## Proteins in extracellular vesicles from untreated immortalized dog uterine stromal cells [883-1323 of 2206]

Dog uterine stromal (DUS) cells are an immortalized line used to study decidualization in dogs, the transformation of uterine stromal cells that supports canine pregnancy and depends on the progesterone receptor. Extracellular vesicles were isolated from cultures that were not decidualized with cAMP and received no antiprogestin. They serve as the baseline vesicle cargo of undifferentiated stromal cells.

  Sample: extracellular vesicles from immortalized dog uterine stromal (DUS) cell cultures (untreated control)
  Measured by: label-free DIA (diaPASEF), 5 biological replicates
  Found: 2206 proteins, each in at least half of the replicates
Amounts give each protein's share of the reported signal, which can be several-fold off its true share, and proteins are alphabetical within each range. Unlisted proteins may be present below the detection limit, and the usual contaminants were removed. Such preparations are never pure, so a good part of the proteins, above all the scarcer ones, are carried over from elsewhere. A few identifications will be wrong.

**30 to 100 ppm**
A0A8I3N6N7 (V-type proton ATPase subunit G); A0A8I3P2H8 (Glyceraldehyde 3-phosphate dehydrogenase NAD(P) binding domain-containing protein); ABCA3 (ATP binding cassette subfamily A member 3); ABCC4 (ATP binding cassette subfamily C member 4); ABCF2 (ATP binding cassette subfamily F member 2); ABI1 (Abl interactor 1); ACAT2 (Acetyl-CoA acetyltransferase 2); ACO1 (Aconitase 1); ACO2 (Aconitate hydratase, mitochondrial); ACOT7 (Acyl-CoA thioesterase 7); ACSL4 (Acyl-CoA synthetase long chain family member 4); ACTN1 (Actinin alpha 1); ADAM17 (ADAM metallopeptidase domain 17); ADAM9 (A disintegrin and metallopeptidase domain 9); ADGRE5 (Adhesion G protein-coupled receptor E5); ADGRG6 (Adhesion G protein-coupled receptor G6); AHCYL1 (Adenosylhomocysteinase like 1); AK2 (Adenylate kinase 2, mitochondrial); AKR1B1 (Aldo-keto reductase family 1 member B); ANKFY1 (Ankyrin repeat and FYVE domain containing 1); ANO6 (Anoctamin); APEH (Acylamino-acid-releasing enzyme); APOE (Apolipoprotein E); APPL1 (Adaptor protein, phosphotyrosine interacting with PH domain and leucine zipper 1); ARL6IP5 (PRA1 family protein).
ASF1A (Anti-silencing function 1A histone chaperone); ATE1 (Arginyl-tRNA--protein transferase 1); ATP5F1B (ATP synthase F(1) complex catalytic subunit beta, mitochondrial); ATP5F1C (ATP synthase subunit gamma); ATP6V0A1 (V-type proton ATPase subunit a); ATP6V1E1 (ATPase H+ transporting V1 subunit E1); AXL (receptor protein-tyrosine kinase); B2M (Beta-2-microglobulin); BAIAP2 (Brain-specific angiogenesis inhibitor 1-associated protein 2); BAZ1B (Bromodomain adjacent to zinc finger domain 1B); BCAM (Basal cell adhesion molecule); BIN1 (Bridging integrator 1); BLMH (Bleomycin hydrolase); BOP1 (Ribosome biogenesis protein BOP1); BRIX1 (Ribosome biogenesis protein BRX1 homolog); CAMK2D (calcium/calmodulin-dependent protein kinase); CAPN1 (Calpain 1); CAPN7 (Calpain catalytic domain-containing protein); CARM1 (Histone-arginine methyltransferase CARM1); CARS1 (cysteine--tRNA ligase); CAV1 (Caveolin-1); CBR1 (carbonyl reductase (NADPH)); CC2D1B (Coiled-coil and C2 domain containing 1B); CCAR1 (Cell division cycle and apoptosis regulator 1); CCAR2 (Cell cycle and apoptosis regulator 2).
CCN1 (Cellular communication network factor 1); CCZ1 (Vacuolar fusion protein CCZ1 homolog); CD47 (Leukocyte surface antigen CD47); CD55 (CD55 molecule); CDK17 (Cyclin dependent kinase 17); CEP55 (Centrosomal protein 55); CFAP20 (Cilia and flagella associated protein 20); CHP1 (Calcineurin like EF-hand protein 1); CKAP5 (Cytoskeleton associated protein 5); CLCN7 (Chloride channel protein); CLDN3 (Claudin-3); CLDND1 (Claudin domain containing 1); CLTCL1 (Clathrin heavy chain); CLU (Clusterin); CLUH (Clustered mitochondria protein homolog); CMPK1 (UMP-CMP kinase); CNDP2 (Carnosine dipeptidase 2); CNN1 (Calponin); COG5 (Conserved oligomeric Golgi complex subunit 5); COL12A1 (Collagen type XII alpha 1 chain); COMT (Catechol O-methyltransferase); COPG2 (Coatomer subunit gamma); COPS3 (COP9 signalosome subunit 3); CORO1B (Coronin); CPSF6 (Cleavage and polyadenylation specificity factor subunit 6).
CS (Citrate synthase); CSDE1 (Cold shock domain containing E1); CSK (Tyrosine-protein kinase); CSPG4 (Chondroitin sulfate proteoglycan 4); CTSD (Cathepsin D); CTTN (Cortactin); CUL4A (Cullin 4A); CUL5 (Cullin 5); CYB5B (Cytochrome b5 heme-binding domain-containing protein); CYSRT1 (Cysteine rich tail 1); DBN1 (Drebrin 1); DCK (Deoxycytidine kinase); DCPS (m7GpppX diphosphatase); DCTN1 (Dynactin subunit 1); DDB1 (DNA damage-binding protein 1); DDB2 (DNA damage-binding protein 2); DDX1 (ATP-dependent RNA helicase); DDX23 (RNA helicase); DEK (DEK proto-onco); DERA (deoxyribose-phosphate aldolase); DHCR24 (24-dehydrocholesterol reductase); DHX29 (ATP-dependent RNA helicase DHX29); DHX30 (RNA helicase); DIP2C (Disco interacting C); DIS3 (DIS3 homolog, exosome endoribonuclease and 3'-5' exoribonuclease).
DLG1 (Disks large homolog 1); DNAJB2 (DnaJ heat shock protein family (Hsp40) member B2); DNAJC7 (DnaJ heat shock protein family (Hsp40) member C7); DNASE1L1 (Deoxyribonuclease); DNM1L (Dynamin GTPase); DNM3 (dynamin GTPase); DOCK7 (Dedicator of cytokinesis 7); DRG1 (Developmentally regulated GTP binding protein 1); DYNC1LI2 (Dynein light intermediate chain); EBNA1BP2 (EBNA1 binding protein 2); EDIL3 (EGF like repeats and discoidin domains 3); EGFR (Receptor protein-tyrosine kinase); EIF1AX (Eukaryotic translation initiation factor 4C); EIF2B1 (Translation initiation factor eIF-2B subunit alpha); EIF2B3 (Nucleotidyl transferase domain-containing protein); EIF3B (Eukaryotic translation initiation factor 3 subunit B); EIF4B (Eukaryotic translation initiation factor 4B); EIF4E (Eukaryotic translation initiation factor 4E); EIF4G2 (Eukaryotic translation initiation factor 4 gamma 2); ELOC (Elongin-C); EMG1 (EMG1 N1-specific pseudouridine methyltransferase); ENAH (ENAH actin regulator); ENO3 (phosphopyruvate hydratase); ENPEP (Aminopeptidase); ENPP1 (Ectonucleotide pyrophosphatase/phosphodiesterase 1).
EPB41L1 (Erythrocyte membrane protein band 4.1 like 1); EPHB3 (receptor protein-tyrosine kinase); EPHB4 (receptor protein-tyrosine kinase); ESD (S-formylglutathione hydrolase); EXOC1 (Exocyst complex component 1); EXOC4 (Exocyst complex component Sec8); EXOC5 (Exocyst complex component 5); F3 (Tissue factor); FARP2 (FERM, ARH/RhoGEF and pleckstrin domain protein 2); FAT1 (FAT atypical cadherin 1); FBXL18 (F-box and leucine rich repeat protein 18); FEN1 (Flap endonuclease 1); FLII (FLII actin remodeling protein); FLNB (Filamin B); FLNC (Filamin C); FLT1 (receptor protein-tyrosine kinase); FMNL3 (Formin like 3); GABARAPL2 (GABA type A receptor associated protein like 2); GALK1 (Galactokinase); GALT (Galactose-1-phosphate uridylyltransferase); GDI1 (Rab GDP dissociation inhibitor alpha); GFPT1 (glutamine--fructose-6-phosphate transaminase (isomerizing)); GJA1 (Gap junction alpha-1 protein); GLOD4 (Glyoxalase domain containing 4); GLUD1 (glutamate dehydrogenase).
GMPPA (GDP-mannose pyrophosphorylase A); GMPPB (mannose-1-phosphate guanylyltransferase); GNG5 (Guanine nucleotide-binding protein subunit gamma); GNS (N-acetylglucosamine-6-sulfatase); GOT1 (Aspartate aminotransferase); GPC1 (Glypican 1); GPX1 (Glutathione peroxidase); GSS (Glutathione synthetase); GSTO1 (Glutathione-dependent dehydroascorbate reductase); H2AX (Histone H2A); HDLBP (High density lipoprotein binding protein); HEATR1 (HEAT repeat-containing protein 1); HMGCS1 (Hydroxymethylglutaryl-CoA synthase); HNRNPA3 (Heterogeneous nuclear ribonucleoprotein A3); HNRNPAB (Heterogeneous nuclear ribonucleoprotein A/B); HNRNPH3 (Heterogeneous nuclear ribonucleoprotein H3); HNRNPR (Heterogeneous nuclear ribonucleoprotein R); HSD17B12 (Hydroxysteroid 17-beta dehydrogenase 12); HTR1B (5-hydroxytryptamine receptor 1B); HUWE1 (HECT-type E3 ubiquitin transferase); IDH2 (isocitrate dehydrogenase (NADP(+))); IGF1R (Tyrosine-protein kinase receptor); IGF2R (Cation-independent mannose-6-phosphate/insulin-like growth factor 2 receptor protein); ILK (Integrin-linked protein kinase); IMPA1 (Inositol-1-monophosphatase).
IPO5 (Importin 5); ISG15 (ISG15 ubiquitin like modifier); ITCH (E3 ubiquitin-protein ligase); ITM2B (Integral membrane protein 2); KIAA0319L (KIAA0319 like); KIF1A (Kinesin family member 1A); KIF2A (Kinesin-like protein); KLC1 (Kinesin light chain); KLHDC4 (Kelch domain containing 4); KNTC1 (Kinetochore associated 1); KRAS (KRAS proto-onco, GTPase); LAMB2 (Laminin subunit beta 2); LAP3 (Cytosol aminopeptidase); LASP1 (LIM and SH3 domain protein 1); LIPG (Lipoprotein lipase); LLGL1 (LLGL scribble cell polarity complex component 1); LMAN1 (Lectin, mannose binding 1); LMAN2 (Vesicular integral-membrane protein VIP36); LNPEP (Leucyl and cystinyl aminopeptidase); LOC100683099 (Retinoic acid early-inducible protein 1 domain-containing protein); LOC100688321 (Uncharacterized protein); LOC100688796 (ATP synthase subunit b); LOC102154393 (Ribosomal protein L37a); LOC475405 (KRR1 small subunit processome component); LOC476006 (glutathione transferase).
LOC477072 (Transferrin-like domain-containing protein); LOC478038 (Protocadherin gamma subfamily C, 5); LOC479902 (WD repeat domain 77); LOC484356 (Friend virus susceptibility 1); LOC610048 (Bms1-type G domain-containing protein); LOC610407 (Activated RNA polymerase II transcriptional coactivator p15); LRRC57 (Leucine rich repeat containing 57); LUC7L (LUC7 like); LUC7L3 (LUC7 like 3 pre-mRNA splicing factor); MACROH2A2 (Core histone macro-H2A); MAP1A (Microtubule associated protein 1A); MAP1S (Microtubule associated protein 1S); MAP2K2 (Dual specificity mitogen-activated protein kinase kinase 2); MAP2K3 (Mitogen-activated protein kinase kinase 3); MAP4 (Microtubule-associated protein); MAPK3 (Mitogen-activated protein kinase); MAPK9 (Stress-activated protein kinase JNK); MAT2A (S-adenosylmethionine synthase); MATR3 (Matrin 3); METAP2 (Methionine aminopeptidase 2); MICAL1 (F-actin monooxygenase); MINK1 (Misshapen like kinase 1); MROH1 (Maestro heat like repeat family member 1); MVD (Diphosphomevalonate decarboxylase); MYBPC1 (Myosin binding protein C1).
MYH1 (Myosin-1); MYH10 (Myosin heavy chain 10); MYL1 (Myosin light chain 1); MYO6 (Unconventional myosin-VI); NAE1 (NEDD8-activating enzyme E1 regulatory subunit); NANS (N-acetylneuraminate synthase); NAPG (NSF attachment protein gamma); NCAM1 (Neural cell adhesion molecule 1); NCR3LG1 (Natural killer cell cytotoxicity receptor 3 ligand 1); NDFIP2 (Nedd4 family interacting protein 2); NECTIN2 (Nectin cell adhesion molecule 2); NIFK (Nucleolar protein interacting with the FHA domain of MKI67); NLE1 (Notchless homolog 1); NOP10 (Nucleolar protein 10); NRAP (Nebulin related anchoring protein); NUCKS1 (Nuclear casein kinase and cyclin dependent kinase substrate 1); NUP93 (Nuclear pore complex protein Nup93); OSTM1 (Osteoclastogenesis associated transmembrane protein 1); OXSR1 (non-specific serine/threonine protein kinase); P2RX7 (P2X purinoceptor); P4HA2 (procollagen-proline 4-dioxygenase); P4HB (Protein disulfide-isomerase); PACSIN1 (Protein kinase C and casein kinase substrate in neurons 1); PAFAH1B1 (Platelet-activating factor acetylhydrolase IB subunit alpha); PAFAH1B2 (Platelet activating factor acetylhydrolase 1b catalytic subunit 2).
PAK1IP1 (PAK1 interacting protein 1); PALM3 (Paralemmin 3); PCK2 (phosphoenolpyruvate carboxykinase (GTP)); PCYT2 (ethanolamine-phosphate cytidylyltransferase); PDCD10 (Programmed cell death 10); PDS5B (PDS5 cohesin associated factor B); PFAS (phosphoribosylformylglycinamidine synthase); PGM1 (Phosphoglucomutase 1); PGM3 (Phosphoacetylglucosamine mutase); PHLPP2 (PH domain and leucine rich repeat protein phosphatase 2); PIK3C2A (Phosphatidylinositol-4-phosphate 3-kinase catalytic subunit type 2 alpha); PIP4P1 (Phosphatidylinositol-4,5-bisphosphate 4-phosphatase); PIR (Pirin); PKP1 (Plakophilin 1); PLCB3 (1-phosphatidylinositol 4,5-bisphosphate phosphodiesterase); PLEKHO2 (Pleckstrin homology domain containing O2); PLXNA1 (Plexin A1); POLR1C (DNA-directed RNA polymerases I and III subunit RPAC1); POLR2B (DNA-directed RNA polymerase subunit beta); POLR2C (RNA polymerase II subunit C); PPIB (Peptidyl-prolyl cis-trans isomerase); PPP1CA (Serine/threonine-protein phosphatase PP1-alpha catalytic subunit); PPP1R7 (Protein phosphatase 1 regulatory subunit 7); PPP2R5E (Serine/threonine-protein phosphatase 2A 56 kDa regulatory subunit); PRC1 (Protein regulator of cytokinesis 1).
PRDX5 (Peroxiredoxin-5); PREP (Prolyl endopeptidase); PRKAG1 (Protein kinase AMP-activated non-catalytic subunit gamma 1); PRKAR1A (Protein kinase cAMP-dependent type I regulatory subunit alpha); PRKAR2A (Protein kinase cAMP-dependent type II regulatory subunit alpha); PRPF31 (U4/U6 small nuclear ribonucleoprotein Prp31); PRPF6 (Pre-mRNA-processing factor 6); PRPSAP2 (Ribose-phosphate pyrophosphokinase N-terminal domain-containing protein); PSMA2 (Proteasome subunit alpha type); PSMD7 (MPN domain-containing protein); PSMD9 (26S proteasome non-ATPase regulatory subunit 9); PSME3 (Proteasome activator subunit 3); PSPH (phosphoserine phosphatase); PTGR1 (Prostaglandin reductase 1); PTMA (Prothymosin alpha); PUM2 (Pumilio RNA binding family member 2); PUM3 (Pumilio RNA binding family member 3); PURA (Purine rich element binding protein A); PWP1 (PWP1 homolog, endonuclein); RAB12 (Ras-related protein Rab-12); RAB27A (Ras-related protein Rab-27A); RAB31 (RAB31, member RAS onco family); RAB33B (RAB33B, member RAS oncogene family); RAB3D (Ras-related protein Rab-3); RAB43 (RAB43, member RAS oncogene family).
RAB4A (Ras-related protein Rab-4); RBM14 (RNA binding motif protein 14); RCC2 (Regulator of chromosome condensation 2); RDH11 (Retinol dehydrogenase 11); RECK (Reversion inducing cysteine rich protein with kazal motifs); RECQL (ATP-dependent DNA helicase); REEP5 (Receptor accessory protein 5); RELL1 (RELT like 1); RFTN1 (Raftlin, lipid raft linker 1); RHBDF1 (Inactive rhomboid protein); RHEB (Ras homolog, mTORC1 binding); ROR1 (Receptor tyrosine kinase like orphan receptor 1); RPA2 (Replication protein A2); Rpl36a (Large ribosomal subunit protein eL42); RPN1 (Dolichyl-diphosphooligosaccharide--protein glycosyltransferase subunit 1); RPS17 (Small ribosomal subunit protein eS17); RPS6KA3 (Ribosomal protein S6 kinase); RPTOR (Regulatory associated protein of MTOR complex 1); RRH (Retinal pigment epithelium-derived rhodopsin homolog); RRM2 (Ribonucleotide reductase regulatory subunit M2); RRP12 (Ribosomal RNA processing 12 homolog); RSU1 (Ras suppressor protein 1); RTN3 (Reticulon); SAMHD1 (Deoxynucleoside triphosphate triphosphohydrolase SAMHD1); SARNP (SAP domain containing ribonucleoprotein).
SCAMP2 (Secretory carrier-associated membrane protein); SCYL1 (SCY1 like pseudokinase 1); SEC13 (SEC13 homolog, nuclear pore and COPII coat complex component); SEC22B (SEC22 homolog B, vesicle trafficking protein); SEC23B (Protein transport protein SEC23); SEC24C (SEC24 homolog C, COPII coat complex component); SEPTIN11 (Septin); SEPTIN2 (Septin); SEPTIN7 (Septin); SERINC3 (Serine incorporator 3); SET (SET nuclear proto-oncogene); SF1 (Splicing factor 1); SH3BP4 (SH3 domain binding protein 4); SH3KBP1 (SH3 domain containing kinase binding protein 1); SIDT2 (SID1 transmembrane family member 2); SLC12A2 (Solute carrier family 12 member 2); SLC20A1 (Phosphate transporter); SLC29A3 (Solute carrier family 29 member 3); SLC2A8 (Solute carrier family 2 member 8); SLC30A1 (Solute carrier family 30 member 1); SLC5A6 (Solute carrier family 5 member 6); SLC7A1 (Solute carrier family 7 member 1); SLC7A6 (Solute carrier family 7 member 6); SMC1A (Structural maintenance of chromosomes protein); SMC2 (Structural maintenance of chromosomes protein).
SMC3 (Structural maintenance of chromosomes protein); SNF8 (Vacuolar-sorting protein SNF8); SNRPA1 (U2A'/phosphoprotein 32 family A C-terminal domain-containing protein); SNRPB (Small nuclear ribonucleoprotein-associated protein); SNRPB2 (Small nuclear ribonucleoprotein polypeptide B2); SNX18 (Sorting nexin 18); SNX2 (Sorting nexin-2); SNX27 (Sorting nexin 27); SNX6 (Sorting nexin); SNX9 (Sorting nexin 9); SOD1 (Superoxide dismutase [Cu-Zn]); SPAST (Spastin); SPTAN1 (Spectrin alpha, non-erythrocytic 1); SRBD1 (S1 RNA binding domain 1); SRM (Spermidine synthase); SRPK1 (SRSF protein kinase 1); SRSF9 (Serine and arginine rich splicing factor 9); STAM2 (Signal transducing adaptor molecule 2); STAU1 (Staufen double-stranded RNA binding protein 1); STRA6 (Signaling receptor and transporter of retinol STRA6); STUB1 (STIP1 homology and U-box containing protein 1); STX12 (Syntaxin 12); STX1B (Syntaxin 1B); STX8 (Syntaxin 8); STXBP6 (Syntaxin binding protein 6).
SWAP70 (Switching B cell complex subunit SWAP70); SYT2 (Synaptotagmin); SYTL1 (Synaptotagmin like 1); TARDBP (TAR DNA-binding protein 43); TES (Testin); TGFBR1 (receptor protein serine/threonine kinase); THBD (Thrombomodulin); TINAGL1 (Tubulointerstitial nephritis antigen like 1); TJP1 (Tight junction protein 1); TK1 (Thymidine kinase); TMED10 (Transmembrane p24 trafficking protein 10); TMED9 (GOLD domain-containing protein); TMEM192 (Transmembrane protein 192); TMEM59 (Transmembrane protein 59); TMPO (Thymopoietin); TNKS1BP1 (Tankyrase 1 binding protein 1); TNS2 (Tensin 2); TOM1 (Target of myb1 membrane trafficking protein); TOM1L2 (Target of myb1 like 2 membrane trafficking protein); TOP2B (DNA topoisomerase 2); TP53RK (non-specific serine/threonine protein kinase); TPD52L2 (TPD52 like 2); TPP1 (Tripeptidyl-peptidase 1); TPP2 (Tripeptidyl-peptidase 2); TRAPPC3 (Trafficking protein particle complex subunit).
TSPAN14 (Tetraspanin 14); TTC7A (Tetratricopeptide repeat domain 7A); TUBGCP2 (Gamma-tubulin complex component); TUFM (Elongation factor Tu); TWF1 (Twinfilin actin binding protein 1); TXNRD1 (thioredoxin-disulfide reductase); UBA5 (Ubiquitin-like modifier-activating enzyme 5); UBAP1 (Ubiquitin associated protein 1); UBE2V1 (Ubiquitin conjugating enzyme E2 V1); UBR4 (Ubiquitin protein ligase E3 component n-recognin 4); UCHL1 (Ubiquitin carboxyl-terminal hydrolase); UCHL3 (Ubiquitin carboxyl-terminal hydrolase); UMPS (Uridine 5'-monophosphate synthase); UNC45A (Unc-45 myosin chaperone A); UPF1 (UPF1 RNA helicase and ATPase); USP7 (Ubiquitin carboxyl-terminal hydrolase 7); UTP20 (UTP20 small subunit processome component); VAMP3 (Vesicle associated membrane protein 3); VASP (Vasodilator-stimulated phosphoprotein); VDAC1 (Voltage dependent anion channel 1); VDAC2 (Voltage dependent anion channel 2); VPS26A (VPS26, retromer complex component A); VPS28 (Vacuolar protein sorting-associated protein 28 homolog); WASHC4 (WASH complex subunit 4); WASHC5 (WASH complex subunit 5).
WDR18 (WD repeat-containing protein 18); WDR3 (WD repeat domain 3); WDR82 (WD repeat domain 82); XAB2 (XPA binding protein 2); XPO1 (Exportin 1); Y-FGCZCont00028 (zz_FGCZCont0027_P13646_K1C13_HUMAN blastpHomologue_0.0); Y-FGCZCont00142 (zz_FGCZCont0141_P69906_HBA_PANPA blastpHomologue_2.0e-99); Y-FGCZCont00231 (zz_FGCZCont0230_P02663_CASA2_BOVIN blastpHomologue_2.0e-164); Y-FGCZCont00415; Y-FGCZCont00416; Y-FGCZCont00442; YBX3 (Y-box binding protein 3); YKT6 (YKT6 v-SNARE homolog); YTHDF1 (YTH domain-containing family protein); ZDHHC5 (Palmitoyltransferase ZDHHC5); ZNF207 (Zinc finger protein 207).